**Polar metabolites in the spleen of 3-month-old female C57BL/6N mice**

Whole spleens were taken from young adult female C57BL/6NCrl mice, snap-frozen and extracted with cold methanol–water. A targeted triple-quadrupole panel of known metabolites was then measured in negative ion mode. The mice belong to a study of metabolic change across twelve organs and five ages in both sexes.

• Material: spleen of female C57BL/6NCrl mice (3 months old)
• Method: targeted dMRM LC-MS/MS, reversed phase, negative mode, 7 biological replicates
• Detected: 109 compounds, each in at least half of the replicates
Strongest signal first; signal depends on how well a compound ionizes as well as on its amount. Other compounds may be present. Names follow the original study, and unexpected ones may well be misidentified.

rank	metabolite
1	Malic acid
2	AMP or dGMP
3	Glutathione
4	Glutamic acid
5	Aspartic acid
6	Glutathione disulfide
7	Taurine
8	UDP-glucose or UDP-galactose
9	Glycerol 3-phosphate
10	UMP
11	Citric acid or Isocitric acid
12	Succinic acid
13	Phosphoethanolamine
14	UDP-N-acetylglucosamine
15	myo-Inositol
16	dGTP or ATP
17	NAD+
18	Lactic acid
19	Uric acid
20	dGDP or ADP
21	Pantothenic acid
22	CMP
23	Phenylalanine
24	Citramalic acid or 2-Hydroxyglutaric acid
25	Uridine
26	3-Hydroxybutyric acid
27	IMP
28	Sedoheptulose 7-phosphate
29	Tryptophan
30	Hypoxanthine
31	Xanthine
32	Aconitic acid
33	UTP
34	Tyrosine
35	Methionine
36	UDP
37	2-Phosphoglyceric acid
38	Quinolinic acid
39	cAMP
40	Creatine
41	5'-Methylthioadenosine
42	Taurocholic acid
43	2-Aminoadipic acid
44	N-Acetylglucosamine 6-phosphate or N-Acetylglucosamine 1-phosphate
45	Glutamine
46	IDP
47	ITP
48	Carnitine
49	CDP
50	Carbamoylaspartic acid
51	Malonic acid
52	Homocitric acid
53	gamma-Glutamylcysteine
54	S-Adenosylhomocysteine
55	Sphinganine
56	Ketoleucine
57	Itaconic acid
58	Threonine
59	Dihydroxyacetone phosphate
60	Quinic acid
61	Adenylosuccinic acid
62	Adenine
63	Serine
64	3-Methylpyruvic acid
65	Salicylic acid
66	Fructose 1,6-bisphosphate
67	Glyceric acid
68	Deoxyribose 5-phosphate
69	Phosphoserine
70	Pyruvic acid
71	Uracil
72	Mannose or Sorbose
73	4-Hydroxyglutamic acid
74	Maleic acid
75	Deoxyuridine
76	N-Acetylneuraminic acid
77	dCMP
78	Histidine
79	dTDP
80	Asparagine
81	GDP
82	Deoxycytidine
83	Xanthosine
84	CTP
85	Citrulline
86	Adipic acid or Methylglutaric acid or 2,2-Dimethylsuccinic acid
87	Guanine
88	NADP+
89	Allantoin
90	Arginine
91	dAMP
92	GTP
93	FAD
94	Leucine or Isoleucine
95	Pyridoxal 5'-phosphate
96	trans-4-Hydroxyproline
97	Argininosuccinic acid
98	Nicotinic acid mononucleotide
99	Proline
100	Kynurenine
101	dADP
102	Thymine
103	Cystathionine
104	dCTP
105	Dihydroorotic acid
106	GABA
107	Phosphocreatine
108	NADPH
109	Adenosine

Malic acid, glutathione, glutamate, aspartate and nucleotides such as AMP, UMP and UDP-sugars lead the list, which fits an energetic, nucleotide-rich lymphoid organ. Signal strength in a targeted panel depends on how well each compound ionizes, so ranks between different metabolites are only a rough guide to amount. The spleen is rich in blood, so some signal may come from circulating metabolites.